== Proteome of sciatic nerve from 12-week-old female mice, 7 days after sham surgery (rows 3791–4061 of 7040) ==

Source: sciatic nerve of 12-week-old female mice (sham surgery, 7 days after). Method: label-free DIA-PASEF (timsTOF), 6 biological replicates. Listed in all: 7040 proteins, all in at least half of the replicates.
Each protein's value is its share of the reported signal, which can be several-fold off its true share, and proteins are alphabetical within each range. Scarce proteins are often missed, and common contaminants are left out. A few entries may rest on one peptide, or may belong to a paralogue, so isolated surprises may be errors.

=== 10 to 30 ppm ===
Abcd1 (ATP-binding cassette sub-family D member 1); Abhd5 (1-acylglycerol-3-phosphate O-acyltransferase ABHD5); Adam11 (Disintegrin and metalloproteinase domain-containing protein 11); Adam9 (Disintegrin and metalloproteinase domain-containing protein 9); Adgre5 (Adhesion G protein-coupled receptor E5); Adprs (ADP-ribosylhydrolase ARH3); Agpat5 (1-acyl-sn-glycerol-3-phosphate acyltransferase epsilon); Ahctf1 (Protein ELYS); Anapc2 (Anaphase-promoting complex subunit 2); Anapc5 (Anaphase-promoting complex subunit 5); Arhgap10 (Rho GTPase-activating protein 10); Arhgap24 (Rho GTPase-activating protein 24); Arhgap44 (Rho GTPase-activating protein 44); Arl2bp (ADP-ribosylation factor-like protein 2-binding protein); Arsa (Arylsulfatase A); Ate1 (Arginyl-tRNA--protein transferase 1); Atf1/Creb1 (Cyclic AMP-dependent transcription factor ATF-1); Atrx (Transcriptional regulator ATRX); Birc6 (Dual E2 ubiquitin-conjugating enzyme/E3 ubiquitin-protein ligase BIRC6); Brsk1 (Serine/threonine-protein kinase BRSK1); C2 (Complement C2); Cc2d1a (Coiled-coil and C2 domain-containing protein 1A); Ccdc127 (Coiled-coil domain-containing protein 127); Ccs (Copper chaperone for superoxide dismutase).
Cd48 (CD48 antigen); Cd5l (CD5 antigen-like); Cdr2l (Cerebellar degeneration-related protein 2-like); Cemip2 (Cell surface hyaluronidase); Cetn2 (Centrin-2); Cfap410 (Cilia- and flagella-associated protein 410); Cfap418 (Cilia- and flagella-associated protein 418); Chmp7 (Charged multivesicular body protein 7); Cmtr1 (Cap-specific mRNA (nucleoside-2'-O-)-methyltransferase 1); Coro2a (Coronin-2A); Cpb2 (Carboxypeptidase B2); Cpe (Carboxypeptidase E); Cpox (Oxygen-dependent coproporphyrinogen-III oxidase, mitochondrial); Creld2 (Protein disulfide isomerase Creld2); Crot (Peroxisomal carnitine O-octanoyltransferase); Csnk1g1/Csnk1g2/Csnk1g3 (Casein kinase I isoform gamma-1); Ctcf (Transcriptional repressor CTCF); Ctnnbl1 (Beta-catenin-like protein 1); Cuedc2 (CUE domain-containing protein 2); Cxadr (Coxsackievirus and adenovirus receptor homolog); Cyp2d11 (Cytochrome P450 2D11); Cyp2e1 (Cytochrome P450 2E1); Cyp39a1 (24-hydroxycholesterol 7-alpha-hydroxylase); Dhh (Desert hedgehog protein).
Dhodh (Dihydroorotate dehydrogenase (quinone), mitochondrial); Dlg2 (Disks large homolog 2); Dnajc1 (DnaJ homolog subfamily C member 1); Dnajc17 (DnaJ homolog subfamily C member 17); Dock5 (Dedicator of cytokinesis protein 5); Dok1 (Docking protein 1); Dpy30 (Protein dpy-30 homolog); Dtd2 (D-aminoacyl-tRNA deacylase 2); Eef1e1 (Eukaryotic translation elongation factor 1 epsilon-1); Efr3a (Protein EFR3 homolog A); Eif4g3 (Eukaryotic translation initiation factor 4 gamma 3); Eml3 (Echinoderm microtubule-associated protein-like 3); Entpd3 (Ectonucleoside triphosphate diphosphohydrolase 3); Ephb2 (Ephrin type-B receptor 2); Exosc3 (Exosome complex component RRP40); F13b (Coagulation factor XIII B chain); Fadd (FAS-associated death domain protein); Fam76b (Protein FAM76B); Fbxl20 (F-box/LRR-repeat protein 20); Fbxo22 (F-box only protein 22); Fcsk (L-fucose kinase); Filip1l (Filamin A-interacting protein 1-like); Fmo5 (Flavin-containing monooxygenase 5); Fndc3b (Fibronectin type III domain-containing protein 3B).
Get4 (Golgi to ER traffic protein 4 homolog); Gfer (FAD-linked sulfhydryl oxidase ALR); Ggh (Gamma-glutamyl hydrolase); Git2 (ARF GTPase-activating protein GIT2); Gldn (Gliomedin); Gpc3 (Glypican-3); Gstt2 (Glutathione S-transferase theta-2); Hdac6 (Protein deacetylase HDAC6); Hmbs (Porphobilinogen deaminase); Hp (Haptoglobin); Hspa14 (Heat shock 70 kDa protein 14); Htt (Huntingtin); Ift140 (Intraflagellar transport protein 140 homolog); Impact (Protein IMPACT); Inpp5k (Inositol polyphosphate 5-phosphatase K); Irf3 (Interferon regulatory factor 3); Isoc2a (Isochorismatase domain-containing protein 2A); Itch (E3 ubiquitin-protein ligase Itchy); Jagn1 (Protein jagunal homolog 1); Khnyn (Protein KHNYN); Kiaa0513 (Uncharacterized protein KIAA0513); Kifbp (KIF-binding protein); Kpna4 (Importin subunit alpha-3); L3hypdh (Trans-L-3-hydroxyproline dehydratase).
Leo1 (RNA polymerase-associated protein LEO1); Lgals8 (Galectin-8); Limk1 (LIM domain kinase 1); Lrch3 (DISP complex protein LRCH3); Lrrc17 (Leucine-rich repeat-containing protein 17); Lrrc8a (Volume-regulated anion channel subunit LRRC8A); Man2b2 (Epididymis-specific alpha-mannosidase); Manba (Beta-mannosidase); Mapkap1 (Target of rapamycin complex 2 subunit MAPKAP1); Mapkapk2 (MAP kinase-activated protein kinase 2); Mgat2 (Alpha-1,6-mannosyl-glycoprotein 2-beta-N-acetylglucosaminyltransferase); Mmab (Corrinoid adenosyltransferase MMAB); Mrpl13 (Large ribosomal subunit protein uL13m); Mrpl19 (Large ribosomal subunit protein bL19m); Mrpl24 (Large ribosomal subunit protein uL24m); Mrps26 (Small ribosomal subunit protein mS26); Mrps35 (Small ribosomal subunit protein mS35); Msrb3 (Methionine-R-sulfoxide reductase B3, mitochondrial); Mta1 (Metastasis-associated protein MTA1); Mtfr1l (Mitochondrial fission regulator 1-like); Mtmr7 (Phosphatidylinositol-3-phosphate phosphatase MTMR7); Mtnd1 (NADH-ubiquinone oxidoreductase chain 1); Mtnd5 (NADH-ubiquinone oxidoreductase chain 5); Mturn (Maturin).
Mvb12b (Multivesicular body subunit 12B); Myo9a (Unconventional myosin-IXa); Naa10/Naa11 (N-alpha-acetyltransferase 10); Nckipsd (NCK-interacting protein with SH3 domain); Nde1 (Nuclear distribution protein nudE homolog 1); Ndufa1 (NADH dehydrogenase [ubiquinone] 1 alpha subcomplex subunit 1); Ndufaf1 (Complex I intermediate-associated protein 30, mitochondrial); Nectin2 (Nectin-2); Nhp2 (H/ACA ribonucleoprotein complex subunit 2); Nrcam (Neuronal cell adhesion molecule); Nudt9 (ADP-ribose pyrophosphatase, mitochondrial); Nup214 (Nuclear pore complex protein Nup214); Nup35 (Nucleoporin NUP35); Oasl1 (2'-5'-oligoadenylate synthase-like protein 1); Odr4 (Protein odr-4 homolog); Osbpl10/Osbpl11 (Oxysterol-binding protein-related protein 10); Otud7a/Otud7b (OTU domain-containing protein 7A); Oxsm (3-oxoacyl-[acyl-carrier-protein] synthase, mitochondrial); P3h3 (Prolyl 3-hydroxylase 3); Padi4 (Protein-arginine deiminase type-4); Palm2; Papln (Papilin); Parp12 (Protein mono-ADP-ribosyltransferase PARP12); Parp4 (Protein mono-ADP-ribosyltransferase PARP4).
Pcbp4 (Poly(rC)-binding protein 4); Pde12 (2',5'-phosphodiesterase 12); Pdk1 ([Pyruvate dehydrogenase (acetyl-transferring)] kinase isozyme 1, mitochondrial); Pfdn1 (Prefoldin subunit 1); Pfkfb1/Pfkfb2/Pfkfb4 (6-phosphofructo-2-kinase/fructose-2,6-bisphosphatase 1); Pgghg (Protein-glucosylgalactosylhydroxylysine glucosidase); Pi4k2a (Phosphatidylinositol 4-kinase type 2-alpha); Pik3c3 (Phosphatidylinositol 3-kinase catalytic subunit type 3); Pithd1 (PITH domain-containing protein 1); Pkd2 (Polycystin-2); Pkn2 (Serine/threonine-protein kinase N2); Plcd3 (1-phosphatidylinositol 4,5-bisphosphate phosphodiesterase delta-3); Plcg2 (1-phosphatidylinositol 4,5-bisphosphate phosphodiesterase gamma-2); Plek (Pleckstrin); Plin2 (Perilipin-2); Plpp1 (Phospholipid phosphatase 1); Plxnb3 (Plexin-B3); Pofut2 (GDP-fucose protein O-fucosyltransferase 2); Polr2e (DNA-directed RNA polymerases I, II, and III subunit RPABC1); Ppat (Amidophosphoribosyltransferase); Ppip5k1/Ppip5k2 (Inositol hexakisphosphate and diphosphoinositol-pentakisphosphate kinase 1); Ppm1h (Protein phosphatase 1H); Ppm1l (Protein phosphatase 1L); Ppox (Protoporphyrinogen oxidase).
Ppp1r12c (Protein phosphatase 1 regulatory subunit 12C); Ppp6r1 (Serine/threonine-protein phosphatase 6 regulatory subunit 1); Ppp6r2 (Serine/threonine-protein phosphatase 6 regulatory subunit 2); Prkag2 (5'-AMP-activated protein kinase subunit gamma-2); Prkcq (Protein kinase C theta type); Prorsd1 (Prolyl-tRNA synthetase associated domain-containing protein 1); Psmg1 (Proteasome assembly chaperone 1); Ptpmt1 (Phosphatidylglycerophosphatase and protein-tyrosine phosphatase 1); Ptprg (Receptor-type tyrosine-protein phosphatase gamma); Pts (6-pyruvoyl tetrahydrobiopterin synthase); Qrich1 (Transcriptional regulator QRICH1); Rab33a/Rab33b (Ras-related protein Rab-33A); Rab39a/Rab39b (Ras-related protein Rab-39A); Rab3b (Ras-related protein Rab-3B); Rab3il1 (Guanine nucleotide exchange factor for Rab-3A); Rabggtb (Geranylgeranyl transferase type-2 subunit beta); Rasa4 (Ras GTPase-activating protein 4); Rasip1 (Ras-interacting protein 1); Rbck1 (RanBP-type and C3HC4-type zinc finger-containing protein 1); Rbpj (Recombining binding protein suppressor of hairless); Reep6 (Receptor expression-enhancing protein 6); Rell1 (RELT-like protein 1); Reps2 (RalBP1-associated Eps domain-containing protein 2); Rnf126 (E3 ubiquitin-protein ligase RNF126).
Rogdi (Protein rogdi homolog); Rpa2 (Replication protein A 32 kDa subunit); Rps6ka4 (Ribosomal protein S6 kinase alpha-4); Rrp1b (Ribosomal RNA processing protein 1 homolog B); Rrs1 (Ribosome biogenesis regulatory protein homolog); Sarm1 (NAD(+) hydrolase SARM1); Scfd2 (Sec1 family domain-containing protein 2); Sec16a (Protein transport protein Sec16A); Sec24a (Protein transport protein Sec24A); Secisbp2l (Selenocysteine insertion sequence-binding protein 2-like); Seh1l (Nucleoporin SEH1); Sel1l (Protein sel-1 homolog 1); Sema3b (Semaphorin-3B); Serpinb8 (Serpin B8); Sf3b5 (Splicing factor 3B subunit 5); Sfrp4 (Secreted frizzled-related sequence protein 4); Sh3tc2 (SH3 domain and tetratricopeptide repeat-containing protein 2); Sin3a (Paired amphipathic helix protein Sin3a); Slc12a9 (Solute carrier family 12 member 9); Slc25a46 (Mitochondrial outer membrane protein SLC25A46); Slc29a1 (Equilibrative nucleoside transporter 1); Slc30a7 (Zinc transporter 7); Slc30a9 (Proton-coupled zinc antiporter SLC30A9, mitochondrial); Slc9a6 (Sodium/hydrogen exchanger 6).
Slfn5 (Schlafen family member 5); Slit3 (Slit homolog 3 protein); Smndc1 (Survival of motor neuron-related-splicing factor 30); Smu1 (WD40 repeat-containing protein SMU1); Sptlc2 (Serine palmitoyltransferase 2); Srgap3 (SLIT-ROBO Rho GTPase-activating protein 3); Stau1 (Double-stranded RNA-binding protein Staufen homolog 1); Sting1 (Stimulator of interferon genes protein); Stk25 (Serine/threonine-protein kinase 25); Stk4 (Serine/threonine-protein kinase 4); Taco1 (Translational activator of cytochrome c oxidase 1); Tax1bp1 (Tax1-binding protein 1 homolog); Tbc1d13 (TBC1 domain family member 13); Tbc1d5 (TBC1 domain family member 5); Tbl1x/Tbl1xr1 (F-box-like/WD repeat-containing protein TBL1X); Tcn2 (Transcobalamin-2); Tdrkh (Tudor and KH domain-containing protein); Thumpd3 (tRNA (guanine(6)-N(2))-methyltransferase THUMP3); Tmem100 (Transmembrane protein 100); Tmem119 (Transmembrane protein 119); Tmem245 (Transmembrane protein 245); Tmlhe (Trimethyllysine dioxygenase, mitochondrial); Tnfaip8 (Tumor necrosis factor alpha-induced protein 8); Tpcn1 (Two pore calcium channel protein 1).
Tram1 (Translocating chain-associated membrane protein 1); Trim32 (E3 ubiquitin-protein ligase TRIM32); Trim36 (E3 ubiquitin-protein ligase Trim36); Trpv2 (Transient receptor potential cation channel subfamily V member 2); Tspan6 (Tetraspanin-6); Tut7 (Terminal uridylyltransferase 7); Txlna (Alpha-taxilin); Txnl4a (Thioredoxin-like protein 4A); Txnrd2 (Thioredoxin reductase 2, mitochondrial); Ube2h (Ubiquitin-conjugating enzyme E2 H); Ube4a (Ubiquitin conjugation factor E4 A); Uevld (Ubiquitin-conjugating enzyme E2 variant 3); Unc45a (Protein unc-45 homolog A); Unc93b1 (Protein unc-93 homolog B1); Usp10 (Ubiquitin carboxyl-terminal hydrolase 10); Usp24 (Ubiquitin carboxyl-terminal hydrolase 24); Vipas39 (Spermatogenesis-defective protein 39 homolog); Vps13a (Intermembrane lipid transfer protein VPS13A); Vps53 (Vacuolar protein sorting-associated protein 53 homolog); Wbp11 (WW domain-binding protein 11); Wdr13 (WD repeat-containing protein 13); Wdr91 (WD repeat-containing protein 91); Xrn1 (5'-3' exoribonuclease 1); Xrn2 (5'-3' exoribonuclease 2).
Yipf5 (Protein YIPF5); Zbp1 (Z-DNA-binding protein 1); Zc3hav1 (Zinc finger CCCH-type antiviral protein 1); Zeb2 (Zinc finger E-box-binding homeobox 2); Znf512 (Zinc finger protein 512); Znf638 (Zinc finger protein 638); Zw10 (Centromere/kinetochore protein zw10 homolog).